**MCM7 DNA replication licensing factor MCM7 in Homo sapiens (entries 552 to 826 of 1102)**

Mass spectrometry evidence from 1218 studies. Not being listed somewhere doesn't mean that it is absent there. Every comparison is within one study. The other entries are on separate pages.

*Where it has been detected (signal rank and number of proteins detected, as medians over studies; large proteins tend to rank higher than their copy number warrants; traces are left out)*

- metastatic pancreatic ductal adenocarcinoma tumor: rank 1700 of 7000 (1 study)
- Huh-7 Lunet cells: rank 1100 of 2700 (1 study)
- CFPAC-1 cells: rank 970 of 2200 (2 studies, 910 to 1000)
- HFF-1 cells (Homo sapiens with Monkeypox virus): rank 1100 of 3000 (1 study)
- mesenchymal stem cells: rank 1700 of 6900 (2 studies, 960 to 2500)
- gingival epithelial cells: rank 710 of 1100 (1 study)
- skull bone marrow: rank 1400 of 4300 (1 study)
- oral squamous cell carcinoma: rank 1400 of 4600 (1 study)
- AGS cells: rank 1500 of 5300 (3 studies, 1000 to 1600)
- colorectal adenoma: rank 1500 of 5200 (2 studies)
- MRC-5 cells: rank 1500 of 4700 (2 studies, 860 to 2100)
- blood outgrowth endothelial cells: rank 2000 of 8300 (1 study)
- coronary artery endothelial cells: rank 1500 of 4700 (3 studies, 1300 to 1900)
- patient-derived glioblastoma cells: rank 1400 of 4100 (1 study)
- meibomian gland carcinoma cells: rank 1300 of 3800 (1 study)
- skin tumor: rank 1800 of 6500 (1 study)
- dermal lymphatic endothelial cells: rank 1500 of 4600 (1 study)
- LN-18 cells: rank 1100 of 2300 (1 study)
- intrahepatic cholangiocarcinoma cell lines: rank 1200 of 2700 (1 study)
- astrocytes: rank 1400 of 4000 (3 studies, 180 to 1800)
- dermal fibroblasts: rank 1700 of 5400 (8 studies, middle half 1500 to 2300)
- differentiated neural progenitor cells: rank 1800 of 5900 (1 study)
- breast tumor: rank 1500 of 4100 (7 studies, 770 to 2800)
- colorectal tumor: rank 1500 of 4000 (5 studies, 1300 to 1800)
- esophagus: rank 1600 of 4600 (4 studies, 1000 to 2700)
- endometrium: rank 1500 of 4000 (1 study)
- keratinocytes: rank 1500 of 4200 (5 studies, 690 to 2300)
- KGN cells: rank 1500 of 4100 (3 studies, 1500 to 2800)
- iPSC-derived neurons: rank 2000 of 6800 (6 studies, 170 to 3500)
- HCT-15 cells: rank 1800 of 5900 (2 studies, 450 to 3200)
- UPMM2 cells: rank 1300 of 3000 (1 study)
- low-grade serous ovarian carcinoma cell lines: rank 1800 of 5500 (1 study)
- lung microvascular endothelial cells: rank 1600 of 4600 (1 study)
- ascending colon: rank 1100 of 2300 (1 study)
- ovarian carcinoma: rank 1600 of 4400 (1 study)
- MRC-5 cells (Homo sapiens with Simian adenovirus Y25 with Severe acute respiratory syndrome coronavirus 2): rank 1900 of 5900 (1 study)
- LGG275 astrocytoma cells: rank 1800 of 5300 (1 study)
- placenta: rank 980 of 1600 (1 study)
- iPSC-derived microglia: rank 2000 of 6700 (2 studies, 2000 to 2100)
- PEO1 cells: rank 2000 of 6300 (1 study)
- myotubes: rank 1500 of 3500 (2 studies, 720 to 2200)
- glioblastoma primary cells: rank 1400 of 3200 (1 study)
- neurons: rank 1900 of 5800 (1 study)
- kidney tubular epithelial cells: rank 2400 of 9200 (1 study)
- midbrain organoids: rank 2000 of 6300 (1 study)
- chronic lymphocytic leukemia cells: rank 1600 of 3800 (3 studies, 1300 to 2600)
- head and neck squamous cell carcinoma tumor: rank 2500 of 9200 (1 study)
- Tig120 fibroblasts: rank 1500 of 3500 (1 study)
- HFFF2 cells: rank 2200 of 6700 (1 study)
- monocytes: rank 1600 of 3900 (1 study)
- left atrial appendage: rank 1200 of 2200 (1 study)
- pancreas: rank 2000 of 5400 (2 studies, 160 to 3700)
- skin-derived mast cells: rank 1700 of 4100 (1 study)
- intracellular in epithelial cells (Pseudomonas aeruginosa with Homo sapiens): rank 1700 of 4200 (1 study)
- intestine: rank 1400 of 2600 (1 study)
- QH cells: rank 1600 of 3500 (1 study)
- heart: rank 1400 of 2800 (1 study)
- mesangial cells: rank 2300 of 6800 (1 study)
- foreskin fibroblasts: rank 1500 of 3000 (3 studies, 1100 to 1600)
- cortical neurons: rank 1300 of 2200 (1 study)
- adipose-derived stem cells: rank 1500 of 3100 (1 study)
- carotid artery: rank 1300 of 2200 (1 study)
- iPSC-derived macrophages: rank 2400 of 7200 (2 studies, 1700 to 3100)
- induced hepatocytes: rank 2200 of 5900 (1 study)
- lung tumor: rank 2000 of 4700 (5 studies, 1300 to 3900)
- K029A cells: rank 2300 of 6600 (1 study)
- bone marrow mesenchymal progenitor cells: rank 1700 of 3500 (1 study)
- left ventricle: rank 2400 of 6700 (2 studies, 2000 to 2800)
- monocyte-derived macrophages: rank 2200 of 5900 (3 studies, 2000 to 3800)
- colon: rank 2000 of 4400 (6 studies, 1600 to 3200)
- iPSC-derived cardioids: rank 2000 of 4600 (1 study)
- MKN45 cells: rank 1500 of 2400 (1 study)
- PANC-1 and stellate cell co-culture: rank 1400 of 2200 (1 study)
- rectal cancer: rank 1900 of 4000 (1 study)
- jejunal mucosa: rank 2400 of 6400 (1 study)
- prostate cancer organoids: rank 2500 of 7100 (1 study)
- HFE145 cells: rank 1500 of 2400 (1 study)
- regulatory T cells: rank 1700 of 3100 (1 study)
- CD8+ T cell clones: rank 1600 of 2800 (1 study)
- iPSC-derived astrocytes: rank 2500 of 6900 (3 studies, 1300 to 3100)
- RMG-1 cells: rank 1600 of 2500 (1 study)
- interventricular septum: rank 2300 of 5400 (1 study)
- colon mucosa: rank 2000 of 4200 (3 studies, 1900 to 2100)
- skin: rank 2200 of 4700 (5 studies, 1700 to 3300)
- pancreatic neuroendocrine neoplasm: rank 2700 of 7000 (1 study)
- high-grade glioma: rank 1500 of 2300 (1 study)
- 3D bone model: rank 1900 of 3300 (1 study)
- retinal pigment epithelium: rank 2700 of 7100 (1 study)
- pancreatic ductal adenocarcinoma xenograft (Homo sapiens with Mus musculus): rank 1700 of 2800 (1 study)
- liver metastasis: rank 2700 of 7000 (1 study)
- breast: rank 2700 of 6600 (2 studies, 980 to 4400)
- esophageal epithelium: rank 1600 of 2500 (1 study)
- melanoma tumor: rank 1800 of 2700 (1 study)
- microglia: rank 2900 of 7200 (1 study)
- intestinal epithelial cell monolayers: rank 2600 of 5500 (1 study)
- epidermis of skin equivalent: rank 2100 of 3700 (1 study)
- glioblastoma tumor: rank 2000 of 3100 (1 study)
- 2-cell embryo: rank 2800 of 6100 (1 study)
- endothelial colony forming cells: rank 3300 of 8300 (1 study)
- proximal tubular epithelial cells: rank 3000 of 6400 (1 study)
- HFF cells infected with parasites (Toxoplasma gondii with Homo sapiens): rank 2400 of 4000 (1 study)
- iPSC-derived retinal pigment epithelium: rank 3300 of 7600 (1 study)
- choroid plexus organoids: rank 3100 of 6300 (1 study)
- ileum: rank 2400 of 3500 (1 study)
- hepatic stellate cells: rank 3200 of 6400 (1 study)
- pancreatic stroma: rank 2900 of 5300 (1 study)
- skin organoid epidermis: rank 3400 of 7100 (1 study)
- bronchial epithelial cells: rank 2800 of 4600 (2 studies, 1800 to 3800)
- CD4+CCR6+ T cells: rank 3000 of 5000 (1 study)
- bronchoalveolar lavage fluid: rank 2800 of 4600 (1 study)
- organotypic epidermis: rank 3400 of 6700 (1 study)
- pancreatic tumor: rank 3800 of 8200 (2 studies, 3800 to 3900)
- iPSC-derived dopaminergic neurons: rank 4000 of 8800 (1 study)
- iPSC-derived endothelial cells: rank 3600 of 6700 (1 study)
- exocrine pancreas parenchyma: rank 3400 of 5900 (1 study)
- brain: rank 3600 of 6300 (1 study)
- hepatocytes: rank 3300 of 5200 (2 studies, 3200 to 3300)
- granulosa cells: rank 3500 of 5700 (1 study)
- pleura: rank 3400 of 5500 (1 study)
- blood neutrophils: rank 3300 of 5000 (1 study)
- valve interstitial cells: rank 4300 of 7600 (1 study)
- memory T cells: rank 3700 of 5500 (1 study)
- naive T cells: rank 3700 of 5400 (1 study)
- synovial membrane: rank 4300 of 7000 (1 study)

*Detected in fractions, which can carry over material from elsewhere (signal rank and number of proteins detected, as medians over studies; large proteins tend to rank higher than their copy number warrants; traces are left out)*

- BEL-1 cells, cell surface: rank 41 of 2300 (1 study)
- ARH-77 cells, cell surface: rank 61 of 2500 (1 study)
- HEK293T cells, gel filtration complex fractions: rank 49 of 1500 (1 study)
- KOPN-8 cells, cell surface: rank 59 of 2100 (1 study)
- HEK293 cells, chromatin: rank 86 of 4500 (1 study)
- HL-60 cells, nucleus: rank 56 of 1600 (2 studies, 31 to 80)
- BV-173 cells, cell surface: rank 82 of 2500 (1 study)
- RPMI 8226 cells, cell surface: rank 91 of 2900 (2 studies, 88 to 94)
- L363 cells, cell surface: rank 100 of 3000 (1 study)
- fibroblasts, nucleus: rank 160 of 6600 (1 study)
- SEM cells, cell surface: rank 99 of 2400 (1 study)
- HEK293F cells, nucleus: rank 150 of 5100 (1 study)
- EBV B lymphoblastoid cells, cell surface: rank 110 of 2700 (1 study)
- fibroblasts, nucleus (Homo sapiens with Murine respirovirus): rank 180 of 6600 (1 study)
- KBM-7 cells, chromatin: rank 130 of 3200 (1 study)
- REH cells, cell surface: rank 110 of 2300 (1 study)
- HCT116 cells, nucleus: rank 140 of 3500 (3 studies, 54 to 240)
- HEK293 cells, soluble fraction: rank 160 of 4300 (1 study)
- naive pluripotent stem cells, chromatin: rank 190 of 5600 (1 study)
- SU-DHL-5 cells, chromatin: rank 150 of 3400 (1 study)
- K562 cells, NP-40-soluble fraction: rank 190 of 5400 (1 study)
- TOM-1 cells, cell surface: rank 120 of 2300 (1 study)
- H1299 cells, nuclear inclusions: rank 150 of 3300 (1 study)
- BEAS-2B cells, nucleus: rank 160 of 3600 (1 study)
- SUP-B15 cells, cell surface: rank 150 of 2300 (1 study)
- Huh7 cells, cytoplasm: rank 230 of 5700 (1 study)
- HEK293 cells, nucleus: rank 110 of 1200 (1 study)
- RS4;11 cells, cell surface: rank 170 of 2600 (1 study)
- primary NK cells, extracellular vesicles: rank 140 of 1700 (1 study)
- MIA PaCa-2 cells, membranes: rank 170 of 2300 (1 study)
- rhabdomyosarcoma cells, membranes: rank 250 of 4500 (1 study)
- NCI-H358 cells in decellularized lung scaffold, extracellular matrix extract (Homo sapiens with Rattus norvegicus): rank 210 of 3000 (1 study)
- HEK293F cells, cytoplasm: rank 290 of 5700 (1 study)
- SHEP21N cells, membranes: rank 220 of 3200 (1 study)
- HEK293 cells, cytosol: rank 230 of 3500 (1 study)
- RPE1 cells, chromatin: rank 270 of 4600 (1 study)
- Jurkat cells, extracellular vesicles: rank 220 of 3100 (2 studies, 220 to 230)
- Jurkat cells, nucleus: rank 180 of 1900 (1 study)
- IMR-90 cells, insoluble fraction: rank 350 of 7300 (1 study)
- SiHa cells, cytoplasm: rank 190 of 2200 (1 study)
- PC-3 cells, membranes: rank 280 of 4600 (1 study)
- HCT116 cells, cytoplasm: rank 230 of 3000 (2 studies, 180 to 280)
- U2OS cells, SDS-insoluble fraction: rank 140 of 1000 (1 study)
- HAP1 cells, nucleus: rank 210 of 2400 (1 study)
- U2OS cells, nucleus: rank 210 of 2300 (2 studies, 79 to 340)
- AMO-1 cells, cell surface: rank 230 of 2600 (3 studies, 86 to 300)
- virions (Zaire ebolavirus with Homo sapiens): rank 260 of 3300 (1 study)
- Huh7 cells, nucleus: rank 300 of 4200 (1 study)
- HEK293 cells, polysome fractions 9-10: rank 250 of 2900 (1 study)
- HL-60 cells, SMA-resistant membranes: rank 180 of 1400 (1 study)
- HEK293T cells, extracellular vesicles: rank 220 of 2100 (2 studies)
- MM.1S cells, cell surface: rank 260 of 2900 (1 study)
- PC-3 cells, extracellular vesicles: rank 290 of 3600 (1 study)
- fibroblasts, cytosol (Homo sapiens with Murine respirovirus): rank 380 of 5900 (1 study)
- HEK293T cells, FUS droplets: rank 260 of 2400 (1 study)
- T128 cells, cell surface: rank 280 of 2800 (1 study)
- kidney organoids, extracellular matrix: rank 320 of 3500 (1 study)
- HEK293F cells, cytosol: rank 290 of 2900 (1 study)
- KG-1a cells, SMA-resistant membranes: rank 280 of 2700 (1 study)
- kidney organoids, cellular fraction: rank 350 of 4100 (1 study)
- DiFi cells, extracellular nanoparticles: rank 200 of 1300 (1 study)
- fibroblasts, cytosol: rank 440 of 6100 (1 study)
- C-33 A cells, cytoplasm: rank 270 of 2300 (1 study)
- BEAS-2B cells, cytoplasm: rank 360 of 3800 (1 study)
- 16HBE14o- cells, extracellular vesicles: rank 170 of 830 (1 study)
- HEK293 cells, nucleoplasm: rank 370 of 3700 (2 studies, 350 to 390)
- K562 cells, lysosomal insoluble fraction: rank 370 of 3600 (1 study)
- HEK293 cells, Sarkosyl-soluble fraction: rank 370 of 3300 (1 study)
- pancreatic cancer cell lines, culture medium: rank 420 of 4100 (1 study)
- LAPC-4 cells, extracellular vesicles: rank 510 of 5600 (1 study)
- BLaER1 cells, chromatin: rank 480 of 4800 (1 study)
- MT-2 cells, culture medium (Homo sapiens with human T-lymphotropic virus 1): rank 200 of 830 (1 study)
- 16HBE14o- cells, microvesicles: rank 440 of 3800 (1 study)
- NCI-H358 tumoroids, extracellular matrix extract: rank 360 of 2500 (1 study)
- U937 cells, culture medium: rank 340 of 2100 (1 study)
- KE-37 cells, centrosomes: rank 410 of 3000 (1 study)
- RT4 cells, amyloid fraction: rank 280 of 1300 (1 study)
- HEK293 cells, polysome fractions 11-20: rank 390 of 2300 (1 study)
- COLO 205 cells, extracellular vesicles: rank 390 of 2100 (1 study)
- iPSC-derived cortical neurons, insoluble fraction: rank 500 of 3200 (1 study)
- MEG-01 cells, secretome: rank 430 of 2300 (1 study)
- HEK293T cells, microsomes: rank 720 of 6400 (1 study)
- HIPEC cells, extracellular vesicles (Homo sapiens with Human betaherpesvirus 5): rank 440 of 2300 (1 study)
- HEK293T cells, REEP5-positive ER membrane vesicles: rank 560 of 3700 (1 study)
- colorectal cancer cell lines, culture medium: rank 590 of 4100 (1 study)
- glioblastoma cells, culture medium: rank 470 of 2300 (1 study)
- foreskin fibroblasts, nucleus: rank 670 of 4500 (1 study)
- HIPEC cells, extracellular vesicles: rank 480 of 2200 (1 study)
- HT-1197 cells, amyloid fraction: rank 390 of 1500 (1 study)
- MIA PaCa-2 cells, soluble fraction: rank 460 of 2000 (1 study)
- breast fibroblasts, extracellular vesicles: rank 440 of 1900 (1 study)
- HCT116 cells, extracellular vesicles: rank 440 of 1800 (1 study)
- HBEC34-KT cells, culture medium: rank 760 of 5000 (1 study)
- lung cancer cell lines, culture medium: rank 700 of 4100 (1 study)
- Jurkat cells, SMA-resistant membranes: rank 420 of 1500 (1 study)
- SW480 cells, extracellular vesicles: rank 500 of 2000 (1 study)
- AC16 cells, extracellular vesicles: rank 500 of 2000 (1 study)
- MCF7 cells, extracellular vesicles: rank 570 of 2600 (1 study)
- cancer-associated fibroblasts, culture medium: rank 740 of 4100 (1 study)
- trophectoderm stem cells, nanovesicles: rank 530 of 2100 (1 study)
- LNCaP cells, extracellular vesicles: rank 750 of 3800 (1 study)
- Caco-2 cells, extracellular vesicles: rank 500 of 1700 (1 study)
- fetal cortex cerebroids, soluble ECM fraction: rank 660 of 2800 (1 study)
- K562 cells, lysosomes: rank 770 of 3700 (1 study)
- Expi293F cells, extracellular vesicles: rank 720 of 2900 (1 study)
- MDA-MB-231 cells, membranes: rank 910 of 4300 (1 study)
- 16HBE14o- cells, microvesicles (Homo sapiens with Mycobacteroides abscessus): rank 940 of 4500 (1 study)
- myoblasts, membranes: rank 770 of 3000 (1 study)
- MIA PaCa-2 cells, culture medium: rank 720 of 2500 (1 study)
- P493-6 cells, membranes: rank 750 of 2700 (1 study)
- iPSC-derived cardiac fibroblast matrix, decellularized extracellular matrix: rank 1100 of 5700 (1 study)
- neuroblastoma xenograft, plasma membrane: rank 1000 of 4500 (1 study)
- IMR-90 cells, soluble fraction: rank 1300 of 7100 (1 study)
- fibroblasts, organelles: rank 1300 of 6700 (1 study)
- N/TERT keratinocytes, cell surface: rank 850 of 2800 (1 study)
- fibroblasts, organelles (Homo sapiens with Murine respirovirus): rank 1300 of 6700 (1 study)
- MDA-MB-231 cells, nucleus: rank 1300 of 4600 (1 study)
- NBL-S cells, plasma membrane: rank 1300 of 4800 (1 study)
- SW480 cells, culture medium: rank 1500 of 5100 (1 study)

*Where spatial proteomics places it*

- nucleus: NCI-H1568 cells, NCI-H1975 cells, NCI-H2009 cells, NCI-H727 cells, MRC-5 cells, HEK293 cells, SGBS preadipocytes, HCT116 cells
- cytosol (UniProt gives nucleus and chromosome): U2OS cells, THP-1 cells, HaCaT cells, iPSC-CMs, CFBE41o- cells, A549 cells

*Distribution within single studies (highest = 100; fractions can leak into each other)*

- HCC2157 cells 100, HCC1599 cells 80, HCC1937 cells 76, MDA-MB-453 cells 74, down to SUM185PE cells 41
- induced pluripotent stem cells 100, neural progenitor cells 42, cortical neurons 8
- induced pluripotent stem cells 100, embryoid bodies 97, foreskin fibroblasts 38
- embryonic stem cells 100, embryoid bodies 89, foreskin fibroblasts 45
- embryonic stem cells 100, embryoid bodies 78, foreskin fibroblasts 51
- BEL-1 cells cell surface 100, KOPN-8 cells cell surface 84, SEM cells cell surface 70, REH cells cell surface 64, down to RS4;11 cells cell surface 29
- KG-1 cells 100, U-937 cells 81, THP-1 cells 80, MM1 cells 76, down to KG-1a cells 35
- SK-MEL-1 cells 100, SH-4 cells 98, RPMI-7951 cells 86, SK-MEL-3 cells 51, down to G-361 cells 24
- KYSE-270 cells 100, SU.86.86 cells 69, COR-L24 cells 62, TT cells 34
- PL45 cells 100, MIA PaCa-2 cells 98, AsPC-1 cells 23, Hs 766T cells 16
- embryonic stem cells 100, 2102Ep cells 79, foreskin fibroblasts 6
- dorsal subventricular zone 100, medial ganglionic eminence 79, lateral ganglionic eminence 64, cerebellar cortex 50, down to cerebellar white matter 49
- induced pluripotent stem cells 100, HUVEC 7, iPSC-derived endothelial cells 2
- fractions of trophectoderm stem cells: nanovesicles 100, whole 73
- Jurkat cells 100, HEK293T cells 66, CAL-33 cells 46, SK-N-AS cells 44
- Huh7 cells 100, Hep3B cells 100, HLE cells 97, PH5CH hepatocytes 91, down to SNU-387 cells 31
- Jurkat cells 100, K562 cells 89, NCI-H2030 cells 70, LPS141 cells 61, down to SK-MEL-2 cells 29
- MIA PaCa-2 cells 100, HPAC cells 79, Panc 10.05 cells 75, AsPC-1 cells 58, down to PANC-1 cells 53
- A549 cells 100, Jurkat cells 25, MCF7 cells 20, K562 cells 18, down to HepG2 cells 2
- Huh7 cells 100, Hep3B cells 100, HLE cells 96, PH5CH-LTm cells 96, down to SNU-387 cells 31
- GIN8 cells 100, GIN28 cells 81, GIN31 cells 52, astrocytes 15
- GIN28 cells membranes 100, GIN8 cells membranes 63, astrocytes membranes 62, GIN31 cells membranes 42
- A2780 cells 100, IGROV1 cells 99, CaOV3 cells 86, JHOC-5 cells 66, down to OVSAHO cells 28
- fractions of neural stem cells: cytosol 100, whole 90, nucleus 31
- fractions of MDA-MB-231 cells: small extracellular vesicles 100, large extracellular vesicles 21, blebbisomes 20, motile vesicles 13

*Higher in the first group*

- adrenocortical tumour vs normal adrenal tissue — adrenal gland tissue from children — 3.5x (n=32)
- HIV-1 and SARS-CoV-2 co-infection vs mock — primary human brain astrocytes cultured from healthy cortical tissue — 1.6x (n=3)
- EBV infection (2 days) vs uninfected — primary B cells isolated from human peripheral blood and cultured — 1.8x (n=3)
- EBV infection (4 days) vs uninfected — primary B cells isolated from human peripheral blood and cultured — 8.1x (n=3)
- EBV infection (7 days) vs uninfected — primary B cells isolated from human peripheral blood and cultured — 7.4x (n=3)